ampD (1,6-anhydro-N-acetylmuramyl-L-alanine amidase AmpD), Pseudomonas aeruginosa

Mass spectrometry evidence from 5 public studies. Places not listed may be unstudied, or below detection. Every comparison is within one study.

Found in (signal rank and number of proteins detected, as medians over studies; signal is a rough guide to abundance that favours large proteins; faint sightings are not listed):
- cultured cells; rank 1600 of 2800 (3 studies, 1600 to 2400)

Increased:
- nutrient-replete growth vs 48 h nitrogen starvation [Pseudomonas aeruginosa UCBPP-PA14 cells in MOPS minimal medium]: 1.8x (n=4)
- 10 µM D3 vs DMSO [Pseudomonas aeruginosa PAO1 cells]: 1.5x (n=4)

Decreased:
- oxaborole-resistant mutant 5 vs wild type [Pseudomonas aeruginosa cultured in LB medium to early stationary phase]: 1.6x (n=4)
- oxaborole-resistant mutant 11 vs wild type [Pseudomonas aeruginosa cultured in LB medium to early stationary phase]: 1.8x (n=4)